## CAMK1D, Calcium/calmodulin-dependent protein kinase type 1D in Homo sapiens (entries 1 to 161 of 323)

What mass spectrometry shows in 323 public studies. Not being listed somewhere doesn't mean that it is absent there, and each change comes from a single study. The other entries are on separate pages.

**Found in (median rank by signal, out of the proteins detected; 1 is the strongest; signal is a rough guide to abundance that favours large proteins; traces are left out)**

* tonsil — #300 of 5000 (1 study)
* stem cell-derived cardiomyocyte aggregates — #390 of 4000 (1 study)
* prefrontal cortex — #720 of 8500 (1 study)
* sensorimotor cortex — #670 of 3200 (1 study)
* middle temporal gyrus — #680 of 3200 (1 study)
* dentate gyrus — #830 of 4900 (1 study)
* perirhinal cortex — #890 of 4900 (1 study)
* hippocampus — #910 of 4100 (4 studies, 530 to 1200)
* temporal cortex — #1000 of 4800 (2 studies, 910 to 1100)
* entorhinal cortex — #1000 of 4800 (1 study)
* hTERT RPE-1 cells — #940 of 3800 (1 study)
* CA1 region of hippocampus — #1100 of 5300 (1 study)
* NCI-H929 cells — #1500 of 8500 (1 study)
* cartilage chondrocytes — #960 of 3100 (1 study)
* cerebral cortex — #1200 of 4600 (4 studies, 800 to 1400)
* substantia nigra — #1300 of 4800 (3 studies, 600 to 2700)
* iPSC-derived astrocytes (Homo sapiens with JC polyomavirus) — #1600 of 7600 (1 study)
* articular chondrocytes — #1600 of 7200 (1 study)
* KM12C cells — #1600 of 6800 (1 study)
* premotor cortex — #1200 of 3700 (1 study)
* stratum corneum — #1200 of 3500 (1 study)
* parietal cortex — #1200 of 3700 (1 study)
* tear fluid — #1100 of 3100 (3 studies, 1100 to 1600)
* amygdala — #830 of 1700 (1 study)
* microglia — #1700 of 7200 (1 study)
* A549-hACE2 cells (Homo sapiens with Severe acute respiratory syndrome coronavirus 2) — #1700 of 6700 (1 study)
* A549-hACE2 cells — #1700 of 6700 (1 study)
* AMO-1 cells — #1600 of 5300 (1 study)
* adrenal gland — #1300 of 3600 (1 study)
* KM12SM cells — #1800 of 6700 (1 study)
* pleura — #1700 of 5500 (1 study)
* occipital cortex — #1400 of 3800 (1 study)
* frontal cortex — #1400 of 3700 (5 studies, 900 to 2200)
* GSC456 glioblastoma stem cells — #1900 of 7000 (1 study)
* differentiated neural progenitor cells — #1800 of 5900 (1 study)
* cortical plate — #1200 of 2600 (1 study)
* Hs 578T cells — #1800 of 5500 (1 study)
* retina — #1600 of 4100 (2 studies, 1400 to 1800)
* temporal lobe — #1500 of 3800 (1 study)
* NALM-6 cells — #2300 of 8100 (1 study)
* DAOY cells — #2200 of 7000 (1 study)
* CD4+CCR6+ T cells — #1900 of 5000 (1 study)
* white matter — #1300 of 2600 (5 studies, 680 to 1600)
* SW620 cells — #2200 of 6800 (1 study)
* cerebellum — #1700 of 3700 (5 studies, 1400 to 2500)
* mature monocyte-derived dendritic cells (Homo sapiens with human herpesvirus 2) — #1700 of 3800 (1 study)
* OCI-AML3 cells — #1800 of 4100 (1 study)
* left atrium — #2100 of 5300 (1 study)
* monocyte-derived mature dendritic cells — #1800 of 3900 (1 study)
* brain — #2000 of 4900 (4 studies, 1300 to 2600)
* head and neck squamous cell carcinoma tumor — #2800 of 9200 (1 study)
* mature monocyte-derived dendritic cells — #1800 of 3800 (1 study)
* monocyte-derived macrophages — #2300 of 5700 (4 studies, 1900 to 2500)
* monocyte-derived mature dendritic cells (Homo sapiens with Human alphaherpesvirus 2) — #1900 of 3900 (1 study)
* monocyte-derived mature dendritic cells (Homo sapiens with Human alphaherpesvirus 1) — #1900 of 3900 (1 study)
* melanoma — #2600 of 7300 (1 study)
* THP-1 macrophages (Homo sapiens with Vaccinia virus) — #2600 of 7200 (1 study)
* exocrine pancreas — #2300 of 5800 (2 studies, 1900 to 2800)
* mobilized peripheral blood CD34+ cells — #2800 of 8300 (1 study)
* appendix — #1400 of 2000 (1 study)
* DKFZ-BT40 cells — #2400 of 5600 (1 study)
* CD34+ hematopoietic stem/progenitor cells — #2600 of 7000 (1 study)
* mature monocyte-derived dendritic cells (Homo sapiens with human herpesvirus 1) — #1900 of 3800 (1 study)
* skin organoid epidermis — #2700 of 7100 (1 study)
* neurons — #2400 of 5800 (1 study)
* dorsolateral prefrontal cortex — #1700 of 2800 (1 study)
* iPSC-derived neurons — #2800 of 7500 (2 studies, 2300 to 3200)
* organotypic epidermis — #2600 of 6700 (1 study)
* motor cortex — #1800 of 3000 (1 study)
* synovial membrane — #2700 of 7000 (1 study)
* HFFF-TERT fibroblasts — #2500 of 5700 (1 study)
* Mast97 cells — #3100 of 8700 (1 study)
* HFFF-TERT fibroblasts (Homo sapiens with Vaccinia virus) — #2500 of 5800 (1 study)
* DKFZ-BT66 cells — #2500 of 5700 (1 study)
* HepG2 cells — #3000 of 8200 (3 studies, 1400 to 5700)
* olfactory bulb — #1700 of 2700 (1 study)
* macrophages — #2100 of 3900 (1 study)
* skin — #2200 of 4500 (4 studies, 1400 to 2700)
* colon goblet cells — #2700 of 6800 (1 study)
* exocrine pancreas parenchyma — #2600 of 5900 (1 study)
* SaOS-2 cells — #2500 of 5400 (2 studies, 1900 to 3000)
* right atrium — #2500 of 5200 (2 studies, 2400 to 2500)
* KCNR cells — #3200 of 8700 (1 study)
* MAST109 cells — #3200 of 8700 (1 study)
* HMy2.C1R cells — #3000 of 7700 (1 study)
* B cells — #2400 of 4900 (2 studies, 700 to 4100)
* ME-1 cells — #2600 of 5800 (1 study)
* iPSC-derived dopaminergic neurons — #3300 of 8800 (1 study)
* MM.1S cells — #2600 of 5400 (7 studies, 2100 to 3700)
* occipital artery — #2300 of 4200 (1 study)
* double-positive cells — #2700 of 5800 (1 study)
* Jurkat cells — #3100 of 7700 (5 studies, 2700 to 3700)
* cortical organoids — #2400 of 4900 (4 studies, 1200 to 2900)
* brainstem — #2200 of 4000 (1 study)
* HFFF2 cells (Homo sapiens with Human betaherpesvirus 5) — #2900 of 6800 (1 study)
* glioblastoma tumor — #2000 of 3100 (1 study)
* BT-549 cells — #3000 of 7000 (3 studies, 1900 to 3600)
* neutrophils — #2500 of 5000 (1 study)
* naive T cells — #2600 of 5400 (1 study)
* temporal artery — #2300 of 4200 (1 study)
* Ramos cells — #2700 of 5500 (4 studies, 1500 to 3300)
* cancer-associated fibroblasts — #3000 of 6700 (2 studies, 2200 to 3700)
* medulloblastoma — #3300 of 8200 (1 study)
* OPM-2 cells — #3300 of 8100 (1 study)
* induced neurons — #2800 of 5900 (3 studies, 1900 to 3000)
* T2 cells — #2500 of 4700 (1 study)
* BT40 cells — #2500 of 4600 (1 study)
* BT-474 cells — #2600 of 4800 (1 study)
* medulloblastoma tumor — #3400 of 8300 (1 study)
* breast tumor — #2600 of 4900 (3 studies, 1600 to 4500)
* MRC-5 cells — #2900 of 5900 (1 study)
* bone marrow plasma cells — #2300 of 3900 (1 study)
* pancreas — #2400 of 4200 (2 studies, 1300 to 3500)
* cerebral organoids — #3000 of 6500 (6 studies, 2100 to 3900)
* JeKo-1 cells — #2800 of 5500 (1 study)
* COR-L24 cells — #3500 of 8500 (1 study)
* NB1 cells — #3400 of 8300 (2 studies, 3200 to 3700)
* teratoma — #2200 of 3400 (1 study)
* induced regulatory T cells — #2200 of 3500 (1 study)
* T47D cells — #2600 of 4800 (1 study)
* neural progenitor cells — #2900 of 5700 (1 study)
* memory T cells — #2800 of 5500 (1 study)
* SeAx cells — #2300 of 3500 (1 study)
* telencephalic organoids — #2900 of 5900 (1 study)
* colorectal tumor — #3500 of 8000 (2 studies, 2900 to 4100)
* colon mucosa — #2500 of 4200 (1 study)
* ML-2 cells — #3000 of 5800 (1 study)
* HFFF2 cells — #3200 of 6700 (1 study)
* brain organoids (Homo sapiens with Oropouche virus) — #2900 of 5200 (1 study)
* TT cells — #3600 of 8100 (1 study)
* HFFF-TERT fibroblasts (Homo sapiens with Human betaherpesvirus 5) — #3300 of 7000 (2 studies, 2600 to 4100)
* Purkinje cells — #2300 of 3400 (1 study)
* lung — #4000 of 9800 (2 studies, 3400 to 4600)
* esophagus — #2500 of 3700 (2 studies, 880 to 4100)
* right atrial appendage — #2600 of 3900 (1 study)
* HEK293T cells — #3800 of 8600 (3 studies, 3100 to 4300)
* activated CD4+ T cells — #2400 of 3400 (1 study)
* SH-SY5Y cells — #4000 of 9400 (5 studies, 3300 to 5100)
* JJN-3 cells — #3800 of 8400 (1 study)
* ovarian tumor — #3500 of 7300 (1 study)
* MDA-MB-468 cells — #3900 of 8800 (2 studies, 3700 to 4100)
* blood neutrophils — #2800 of 4500 (3 studies, 2100 to 3500)
* MRC-5 cells (Homo sapiens with Simian adenovirus Y25 with Severe acute respiratory syndrome coronavirus 2) — #3200 of 5900 (1 study)
* leukemic stem/progenitor cells — #3700 of 7800 (1 study)
* iPSC-derived cortical neurons — #3100 of 5500 (2 studies, 2300 to 4000)
* THP-1 cells — #3400 of 6600 (2 studies, 2600 to 4300)
* AML cells — #3300 of 6200 (2 studies, 3300 to 3400)
* NCI-H1568 cells — #3600 of 7200 (1 study)
* RC-K8 cells — #3800 of 7800 (1 study)
* liver — #3100 of 5200 (4 studies, 2600 to 3600)
* transplanted colon organoids — #3500 of 6700 (1 study)
* ARPE-19 cells — #3500 of 6600 (2 studies, 2000 to 4900)
* SK-N-BE(2) cells — #3500 of 6800 (2 studies, 3000 to 4100)
* colon — #3200 of 5600 (2 studies, 2900 to 3500)
* A673 cells — #3300 of 5900 (2 studies, 3100 to 3500)
* mesenchymal stem cells — #3700 of 7500 (1 study)
* cervical squamous cell carcinoma cells — #3400 of 6300 (1 study)
* cardiac organoids — #3500 of 6600 (1 study)
* SET-2 cells — #3300 of 5900 (1 study)
* A549-ACE2 cells (Homo sapiens with Severe acute respiratory syndrome coronavirus 2) — #3500 of 6300 (1 study)
* RS4;11 cells — #3300 of 5800 (1 study)